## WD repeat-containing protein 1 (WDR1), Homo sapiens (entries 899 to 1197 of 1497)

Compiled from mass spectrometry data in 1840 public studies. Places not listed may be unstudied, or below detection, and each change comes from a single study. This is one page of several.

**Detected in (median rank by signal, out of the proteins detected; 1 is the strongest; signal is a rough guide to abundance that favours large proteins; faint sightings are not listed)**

- LNCaP-abl cells: #590 of 1900 (1 study)
- follicular fluid: #430 of 980 (1 study)
- seminal plasma: #390 of 780 (1 study)
- iPSC-derived neural stem cells: #540 of 1500 (1 study)
- CuFi-5 cells: #850 of 3700 (1 study)
- duodenum: #520 of 1300 (2 studies, 480 to 560)
- neurons: #1100 of 5800 (1 study)
- NCI-H292 cells: #650 of 2000 (1 study)
- SK-BR-3 cells: #1100 of 5600 (3 studies, 470 to 1400)
- SK-N-BE(2)-C cells: #1000 of 4700 (1 study)
- blood plasma: #370 of 600 (8 studies, middle half 290 to 460)
- brain parenchyma: #360 of 570 (1 study)
- MKN45 cells: #750 of 2400 (1 study)
- iPSC-derived neural stem cells (Homo sapiens with Zika virus): #590 of 1500 (1 study)
- 1411H cells: #700 of 2100 (1 study)
- synovial fluid: #340 of 490 (1 study)
- urine: #710 of 2100 (4 studies, 340 to 890)
- differentiated SH-SY5Y cells: #570 of 1300 (1 study)
- inner annulus fibrosus: #490 of 970 (1 study)
- amniotic fluid cells: #670 of 1800 (3 studies, 250 to 700)
- iPSC-derived neural stem cells (Homo sapiens with Dengue virus): #620 of 1500 (1 study)
- OV231 cells: #1400 of 7200 (1 study)
- NUGC-4 cells: #800 of 2300 (1 study)
- cortical plate: #850 of 2600 (1 study)
- diffuse intrinsic pontine glioma cells: #860 of 2600 (1 study)
- semen: #720 of 1800 (1 study)
- cerebrospinal fluid: #580 of 1100 (2 studies, 480 to 690)
- mammary gland: #540 of 950 (1 study)
- gingival epithelial cells: #610 of 1100 (1 study)
- outer annulus fibrosus: #720 of 1500 (1 study)
- intestine: #910 of 2400 (2 studies, 550 to 1300)
- HSC-6 cells: #1100 of 3200 (1 study)
- IMR-32 cells: #1100 of 3200 (1 study)
- prostate tumor orthograft (Homo sapiens with Mus musculus): #1100 of 3000 (1 study)
- chorionic villi: #730 of 1100 (2 studies, 410 to 1000)
- SCC-25 cells: #1200 of 3300 (1 study)
- HEK293T cells (Homo sapiens with Severe acute respiratory syndrome coronavirus 2): #1700 of 5200 (1 study)
- intracellular in epithelial cells (Pseudomonas aeruginosa with Homo sapiens): #1500 of 4200 (1 study)
- infected red blood cells (Plasmodium falciparum with Homo sapiens): #1300 of 1900 (1 study)

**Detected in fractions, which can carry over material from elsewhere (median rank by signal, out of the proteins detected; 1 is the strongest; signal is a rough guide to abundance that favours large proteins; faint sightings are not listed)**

- retina, lysis buffer extract: #40 of 4400 (1 study)
- MDA-MB-231 cells, exosomes: #15 of 530 (1 study)
- fibroblasts, cytosol: #59 of 6100 (1 study)
- fibroblasts, cytosol (Homo sapiens with Murine respirovirus): #60 of 5900 (1 study)
- HIPEC cells, extracellular vesicles (Homo sapiens with Human betaherpesvirus 5): #38 of 2300 (1 study)
- LS1034 cells, culture medium: #61 of 5700 (1 study)
- HIPEC cells, extracellular vesicles: #39 of 2200 (1 study)
- iPSC-derived astrocytes, extracellular vesicles: #64 of 3600 (1 study)
- HUVEC, culture medium: #61 of 3100 (1 study)
- IMR-90 cells, soluble fraction: #95 of 7100 (1 study)
- SUIT-2 cells, culture medium: #50 of 1900 (1 study)
- iPSC-derived astrocytes, extracellular vesicles (Homo sapiens with JC polyomavirus): #70 of 3600 (1 study)
- MDA-MB-231 cells, sheddome supernatant: #53 of 2100 (1 study)
- platelets, secretome: #52 of 1900 (1 study)
- MDA-MB-231 cells, cytosol: #79 of 4200 (1 study)
- MHCC97L cells, extracellular vesicles: #49 of 1500 (1 study)
- cerebral cortex, sarkosyl-insoluble fraction: #58 of 1800 (1 study)
- CD4+ T cells, extracellular vesicles: #43 of 1000 (1 study)
- trophectoderm stem cells, extracellular vesicles: #65 of 2300 (1 study)
- HCC4018 cells, culture medium: #56 of 1500 (1 study)
- regulatory T cells, extracellular vesicles: #43 of 840 (1 study)
- MDA-MB-231 cells, culture medium: #74 of 2300 (4 studies, 38 to 200)
- primary NK cells, extracellular vesicles: #64 of 1700 (1 study)
- HPDE cells, culture medium: #69 of 2000 (1 study)
- pancreatic stellate cells, culture medium: #73 of 2100 (1 study)
- engineered vascular tissue, soluble extract: #140 of 8100 (1 study)
- pancreatic ductal adenocarcinoma cells, secretome: #89 of 3100 (1 study)
- Huh7 cells, cytoplasm: #120 of 5700 (1 study)
- MEG-01 cells, secretome: #80 of 2300 (1 study)
- foreskin fibroblasts, cytoplasm: #130 of 5900 (1 study)
- neutrophils, cytosol: #52 of 980 (2 studies, 38 to 67)
- pancreatic cancer cell lines, cell surface: #100 of 3600 (1 study)
- Huh7 cells, culture medium: #66 of 1400 (1 study)
- engineered vascular tissue, ECM-enriched extract (guanidine): #160 of 7800 (1 study)
- brain, sarkosyl-insoluble fraction: #90 of 2500 (1 study)
- H1299 cells, extracellular vesicles: #48 of 640 (1 study)
- BxPC-3 cells, extracellular vesicles (Homo sapiens with Rattus norvegicus): #59 of 960 (1 study)
- HNSCC cell lines, culture medium: #100 of 3000 (1 study)
- BxPC-3 cells, extracellular vesicles: #120 of 3600 (2 studies, 7 to 220)
- MIA PaCa-2 cells, soluble fraction: #85 of 2000 (1 study)
- HUVEC, extracellular matrix deposit: #80 of 1700 (1 study)
- IMR-90 cells, insoluble fraction: #170 of 7300 (1 study)
- trophectoderm stem cells, nanovesicles: #90 of 2100 (1 study)
- hemodialysis filter membrane eluate, eluate: #65 of 1000 (1 study)
- MIHA cells, extracellular vesicles: #86 of 1800 (1 study)
- appendix, lysosome-enriched fraction: #95 of 2100 (1 study)
- breast cancer bone metastatic cells, Dact1 condensates: #68 of 1100 (1 study)
- frontal cortex, sarkosyl-insoluble fraction: #96 of 2100 (1 study)
- CD8+ T cells, extracellular vesicles: #50 of 580 (1 study)
- U937 cells, culture medium: #96 of 2100 (1 study)
- HBEC34-KT cells, culture medium: #78 of 1400 (1 study)
- MHCCLM3 cells, extracellular vesicles: #81 of 1500 (1 study)
- RKO cells, culture medium: #100 of 2200 (1 study)
- PANC-1 cells, extracellular vesicles: #110 of 2500 (1 study)
- KE-37 cells, centrosomes: #120 of 3000 (1 study)
- lung cancer cell lines, culture medium: #140 of 4100 (1 study)
- A549 cells, culture medium: #120 of 2900 (2 studies, 98 to 140)
- glioblastoma cells, culture medium: #110 of 2300 (2 studies, 92 to 120)
- iPSC-derived cortical neurons, insoluble fraction: #130 of 3200 (1 study)
- platelets, extracellular vesicles: #56 of 570 (2 studies, 30 to 81)
- iPSC-derived astrocytes, culture medium: #130 of 3100 (1 study)
- BxPC-3 cells, culture medium: #120 of 2600 (1 study)
- MDA-MB-468 cells, culture medium: #120 of 2400 (1 study)
- natural killer cells, extracellular vesicles: #64 of 700 (1 study)
- retina, RIPA buffer extract: #170 of 4600 (1 study)
- nasal epithelial cells, mucus: #160 of 4000 (1 study)
- PLB-985 cells, extracellular vesicles: #98 of 1500 (1 study)
- HL-60 cells, nucleus: #92 of 1300 (1 study)
- HCT116 cells, cytoplasm: #140 of 3000 (2 studies)
- pancreatic cancer cell lines, culture medium: #140 of 2900 (2 studies, 92 to 180)
- bronchial epithelial cells, mucus: #160 of 4000 (1 study)
- neutrophils, neutrophil extracellular traps: #66 of 640 (1 study)
- SW480 cells, extracellular vesicles: #110 of 1600 (2 studies, 57 to 160)
- PLB-985 cells, extracellular vesicles (Homo sapiens with Aspergillus fumigatus): #110 of 1500 (1 study)
- aorta, anion exchange late peak: #94 of 1200 (1 study)
- angular gyrus, Sarkosyl-soluble fraction: #170 of 4000 (1 study)
- monocyte-derived macrophages, culture medium: #84 of 930 (1 study)
- HT-29 cells, extracellular vesicles: #130 of 2300 (1 study)
- cancer-associated fibroblasts, culture medium: #130 of 2300 (2 studies, 120 to 140)
- MDS-L cells, nucleus: #140 of 2400 (1 study)
- spinal cord, synaptoneurosomes: #210 of 5500 (1 study)
- MCF-7 cells, extracellular vesicles: #140 of 2300 (2 studies, 100 to 170)
- colorectal cancer cell lines, culture medium: #180 of 4100 (1 study)
- Jurkat cells, extracellular vesicles: #160 of 3100 (2 studies, 65 to 260)
- LN-308 cells, culture medium: #95 of 1100 (1 study)
- virions (Human betaherpesvirus 5 with Homo sapiens): #140 of 2300 (2 studies, 100 to 180)
- COLO 205 cells, extracellular vesicles: #140 of 2100 (1 study)
- seminal plasma, extracellular vesicles: #140 of 2200 (1 study)
- lung, soluble fraction: #140 of 2300 (1 study)
- retina, extracellular vesicles: #110 of 1300 (1 study)
- placental mesenchymal stromal cells, extracellular vesicles: #91 of 880 (1 study)
- T cells, extracellular vesicles: #73 of 560 (1 study)
- virions (Zaire ebolavirus with Homo sapiens): #180 of 3300 (1 study)
- K562 cells, NP-40-soluble fraction: #230 of 5400 (1 study)
- C-33 A cells, cytoplasm: #150 of 2300 (1 study)
- SK-MEL-147 cells, extracellular vesicles: #70 of 500 (1 study)
- YTS-1 cells, extracellular vesicles: #64 of 410 (1 study)
- HCT116 cells, membranes: #200 of 3800 (1 study)
- endometrial stromal cells, culture medium: #79 of 620 (1 study)
- NCI-H2081 cells, culture medium: #120 of 1400 (1 study)
- endothelial cells, soluble fraction: #74 of 530 (1 study)
- dental pulp stem cells, culture medium: #160 of 2300 (1 study)
- HBEC3-KT cells, culture medium: #70 of 460 (1 study)
- PANC-1 cells, culture medium: #160 of 2200 (2 studies, 150 to 160)
- 16HBE14o- cells, microvesicles: #200 of 3800 (1 study)
- MDA-MB-231 cells, extracellular vesicles: #140 of 1800 (7 studies, 86 to 320)
- foreskin fibroblasts, nucleus: #220 of 4500 (1 study)
- HCT116 cells, culture medium: #160 of 2400 (2 studies, 92 to 240)
- aorta, whole extract: #120 of 1200 (1 study)
- PC-3 cells, extracellular vesicles: #160 of 2300 (2 studies, 120 to 210)
- H2228 cells, culture medium: #130 of 1300 (1 study)
- bone marrow mesenchymal stem cells, culture medium: #96 of 760 (2 studies, 69 to 120)
- blood plasma, depleted of abundant proteins: #150 of 1900 (6 studies, 110 to 320)
- HUVEC, extracellular vesicles (Homo sapiens with Zika virus): #91 of 660 (1 study)
- ARPE-19 cells, extracellular vesicles: #150 of 1700 (1 study)
- MCF10A cells, extracellular vesicles: #160 of 2100 (1 study)
- glioma cells, extracellular vesicles: #110 of 980 (1 study)
- cancer-associated myofibroblasts, culture medium: #120 of 1000 (1 study)
- MIA PaCa-2 cells, culture medium: #180 of 2600 (2 studies, 160 to 200)
- AC16 cells, extracellular vesicles: #160 of 2000 (1 study)
- myotubes, culture medium: #180 of 2500 (1 study)
- THP-1 macrophages, culture medium: #120 of 1100 (2 studies)
- aorta, heparin cation exchange peak: #160 of 1900 (1 study)
- circulating angiogenic cells, culture medium: #120 of 1100 (1 study)
- blood vessel organoids, secretome: #84 of 510 (1 study)
- cerebral cortex, insoluble fraction: #130 of 1200 (1 study)
- spinal cord, insoluble fraction: #99 of 690 (1 study)
- 3D bone model, culture medium: #180 of 2300 (1 study)
- apoptotic bodies, extracellular vesicles: #180 of 2200 (1 study)
- breast cancer cell lines, culture medium: #140 of 1500 (1 study)
- Caco-2 cells, extracellular vesicles: #160 of 1700 (1 study)
- HCT116 cells, extracellular vesicles: #140 of 1200 (2 studies, 89 to 180)
- vascular smooth muscle cells, extracellular vesicles: #190 of 2300 (2 studies, 150 to 220)
- HT-29 cells, culture medium: #180 of 2200 (1 study)
- KM12L4a cells, culture medium: #200 of 2700 (1 study)
- MOLM-14 cells, extracellular vesicles: #210 of 2800 (1 study)
- skin, cellular extract: #150 of 1500 (1 study)
- BJ fibroblasts, protein aggregates: #150 of 1500 (1 study)
- HS-5 cells, culture medium: #180 of 1900 (1 study)
- brain microvascular endothelial cells, extracellular vesicles: #190 of 2200 (2 studies, 83 to 300)
- LoVo cells, extracellular vesicles: #180 of 2000 (1 study)
- stem cells from human exfoliated deciduous teeth, culture medium: #190 of 2100 (1 study)
- MHCC97L cells, culture medium: #130 of 1100 (1 study)
- lung fibroblasts, extracellular matrix: #120 of 850 (1 study)
- cerebral cortex, microvessels: #320 of 6100 (1 study)
- adipose-derived mesenchymal stromal cells, culture medium: #260 of 3700 (2 studies, 200 to 320)
- SW480 cells, culture medium: #250 of 3700 (2 studies, 240 to 270)
- H1650 cells, culture medium: #110 of 730 (1 study)
- DiFi cells, extracellular nanoparticles: #150 of 1300 (1 study)
- breast adipose tissue, extracellular vesicles: #200 of 2300 (1 study)
- HPDE H6c7 cells, culture medium: #97 of 510 (1 study)
- hTERT-RPE1 cells, culture medium: #100 of 540 (1 study)
- HEK293 cells, culture medium: #220 of 2500 (1 study)
- SupT1 cells, virions (Homo sapiens with Human immunodeficiency virus 1): #84 of 370 (1 study)
- IGR37 cells, insoluble secretome fraction: #89 of 420 (1 study)
- LAPC-4 cells, extracellular vesicles: #330 of 5600 (1 study)
- mesenchymal stem cells, culture medium: #140 of 950 (1 study)
- fibroblasts, culture medium: #140 of 970 (2 studies)
- ASC52telo cells, extracellular vesicles: #270 of 3700 (1 study)
- Expi293F cells, extracellular vesicles: #240 of 2900 (1 study)
- hippocampus, lysis buffer extract: #300 of 4300 (1 study)
- HCC4011 cells, culture medium: #130 of 850 (1 study)
- BLaER1 cells, chromatin: #320 of 4800 (1 study)
- 16HBE14o- cells, microvesicles (Homo sapiens with Mycobacteroides abscessus): #310 of 4500 (1 study)
- leukocyte- and platelet-rich fibrin, culture medium: #140 of 900 (1 study)
- A3.01 cells, extracellular vesicles: #130 of 770 (1 study)
- N/TERT keratinocytes, culture medium: #130 of 740 (1 study)
- AGS cells, extracellular vesicles (Homo sapiens with Helicobacter pylori): #180 of 1600 (1 study)
- cerebral cortex, synaptoneurosomes: #340 of 5400 (1 study)
- bronchoalveolar lavage fluid, depleted of abundant proteins: #160 of 1200 (2 studies, 120 to 210)
- JEG-3 cells, extracellular vesicles (Homo sapiens with Zika virus): #190 of 1600 (1 study)
- 786-O cells, extracellular vesicles: #130 of 690 (1 study)
- kidney machine perfusate, depleted of abundant proteins: #120 of 600 (1 study)
- WI-26 fibroblasts, culture medium: #220 of 2000 (1 study)
- carotid atherosclerotic plaque, extracellular vesicles: #150 of 980 (2 studies, 130 to 180)
- SiHa cells, cytoplasm: #230 of 2200 (1 study)
- H1703 cells, culture medium: #160 of 1100 (1 study)
- fibroblasts, mitochondria-enriched membranes: #270 of 3100 (1 study)
- H1299 cells, nuclear inclusions: #280 of 3300 (1 study)
- aorta, anion exchange early peak: #170 of 1200 (1 study)
- prostate cancer cells, culture medium: #290 of 3600 (2 studies, 180 to 400)
- HCC4006 cells, culture medium: #150 of 850 (1 study)
- C91/PL cells, virions (Homo sapiens with Human T-lymphotropic virus 1): #230 of 2100 (1 study)
- amniotic fluid, extracellular vesicles: #300 of 3400 (3 studies, 270 to 370)
- A549 cells, early endosomes (Homo sapiens with Influenza A virus): #440 of 7400 (1 study)
- kidney organoids, extracellular matrix: #310 of 3500 (1 study)
- HEK293 cells, cytosol: #300 of 3500 (1 study)
- Man-13 embryonic stem cells, culture medium: #250 of 2300 (1 study)
- HEK293 cells, nucleus: #180 of 1200 (1 study)
- MRC-5 cells, extracellular vesicles: #160 of 860 (2 studies, 120 to 190)
- LNCaP cells, extracellular vesicles: #330 of 3800 (1 study)
- skin fibroblasts, extracellular vesicles: #120 of 520 (1 study)
- PC-3 cells, membranes: #360 of 4600 (1 study)
- 1411H cells, culture medium: #170 of 990 (1 study)
- keratinocytes, culture medium: #200 of 1400 (2 studies, 130 to 270)
- amniotic epithelial cells, culture medium: #160 of 890 (1 study)
- A549 cells, late endosomes (Homo sapiens with Influenza A virus): #460 of 7200 (1 study)
- COLO 205 cells, culture medium: #260 of 2200 (1 study)
- spinal microtissues, culture medium: #160 of 830 (1 study)
- dermis, salt-extractable matrix: #140 of 640 (1 study)
- saliva, extracellular vesicles: #190 of 1100 (1 study)
- bone marrow, extracellular vesicles: #170 of 950 (1 study)
- blood plasma, extracellular vesicles: #170 of 930 (7 studies, 90 to 240)
- amniotic mesenchymal stem cells, culture medium: #180 of 970 (1 study)
- AsPC-1 cells, culture medium: #210 of 1300 (1 study)
- A431 cells, culture medium: #190 of 1100 (1 study)
- brain microvascular endothelial cells, culture medium: #240 of 1700 (1 study)
- SW1573 cells, culture medium: #180 of 970 (1 study)
- AGS cells, extracellular vesicles: #220 of 1400 (1 study)
- H3255 cells, culture medium: #170 of 840 (1 study)
- cardiac progenitor cells, extracellular vesicles: #190 of 1100 (1 study)
- keratinocytes, integrin adhesion complexes: #230 of 1500 (1 study)
- LoVo cells, culture medium: #280 of 2100 (1 study)
- wound fluid, peptide fraction (<30 kDa filtrate): #180 of 840 (1 study)
- RT4 cells, amyloid fraction: #220 of 1300 (1 study)
- HepaRG cells, culture medium: #160 of 640 (1 study)
- Jurkat cells, nucleus: #270 of 1900 (1 study)
- HEK293F cells, cytoplasm: #470 of 5700 (1 study)
- activated naive B cells, cytoplasm: #150 of 560 (1 study)
- iPSC-derived cardiomyocytes, culture medium: #250 of 1500 (1 study)
- HT-1197 cells, amyloid fraction: #250 of 1500 (1 study)
- naive pluripotent stem cells, chromatin: #480 of 5600 (1 study)
- gastric mucus, mucus: #200 of 970 (1 study)
- MDA-MB-231 cells, membranes: #430 of 4300 (1 study)
- metastatic melanoma tissue, extracellular vesicles: #510 of 6000 (1 study)
- umbilical vein endothelial cells, mitochondria (Homo sapiens with Acinetobacter baumannii): #340 of 2600 (1 study)
- cingulate gyrus, sarkosyl-insoluble fraction: #220 of 1100 (1 study)
- hippocampus, RIPA buffer extract: #430 of 4200 (1 study)
- Caco-2 cells, culture medium: #310 of 2100 (2 studies, 290 to 330)
- kidney organoids, cellular fraction: #440 of 4100 (1 study)
- urine, extracellular vesicles: #280 of 1700 (5 studies, 170 to 570)
- induced pluripotent stem cells, culture medium: #270 of 1600 (1 study)
- white matter, extracellular vesicles: #410 of 3500 (1 study)
- OMM2.5 cells, extracellular vesicles: #280 of 1600 (1 study)
- frontal cortex, high-speed pellet: #230 of 1100 (1 study)
- parietal cortex, extracellular matrix: #170 of 590 (1 study)
- K562 cells, extracellular vesicles: #290 of 1700 (2 studies, 120 to 460)
- JEG-3 cells, extracellular vesicles: #280 of 1600 (1 study)
- 16HBE14o- cells, extracellular vesicles: #200 of 830 (1 study)
- fetal cortex cerebroids, cellular CHAPS-soluble fraction: #370 of 2700 (1 study)
- H1975 cells, culture medium: #220 of 920 (2 studies, 130 to 300)
- ascites, extracellular vesicles: #390 of 2900 (1 study)
- retinal pigment epithelium, mitochondria-enriched fraction: #460 of 4100 (1 study)
- bone marrow mesenchymal stromal cells, culture medium: #320 of 1900 (1 study)
- H522 cells, culture medium: #260 of 1300 (1 study)
- mesenchymal stromal cells, extracellular vesicles: #340 of 2200 (1 study)
- prefrontal cortex, large extracellular vesicles: #240 of 1100 (1 study)
- HaCaT cells, culture medium: #250 of 1100 (1 study)
- P493-6 cells, membranes: #390 of 2700 (1 study)
- BEAS-2B cells, cytoplasm: #480 of 3800 (1 study)
- breast fibroblasts, extracellular vesicles: #270 of 1100 (1 study)
- MRC-5 cells, membranes: #230 of 870 (1 study)
- HAP1 cells, nucleus: #390 of 2400 (1 study)
- angular gyrus, sarkosyl-insoluble fraction: #690 of 7500 (1 study)
- brain white matter, myelin: #550 of 4600 (1 study)
- SK-OV-3 cells, extracellular vesicles: #280 of 1200 (1 study)
- glioblastoma cells, mitochondria-associated membranes: #730 of 7500 (1 study)
- liver, RIPA-insoluble fraction: #330 of 1600 (1 study)
- MDA-MB-231 cells, nucleus: #580 of 4600 (1 study)
- HepG2 cells, culture medium: #290 of 1100 (1 study)